# Srrm5 – Serine/arginine repetitive matrix 5 in Rattus norvegicus [M0R5J6]

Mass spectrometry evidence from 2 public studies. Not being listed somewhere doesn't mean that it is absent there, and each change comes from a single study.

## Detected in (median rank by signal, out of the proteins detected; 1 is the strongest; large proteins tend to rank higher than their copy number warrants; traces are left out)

• spermatids	#1700 of 4200 (1 study)
• spermatocytes	#2000 of 4300 (1 study)
• testis	#3400 of 5600 (1 study)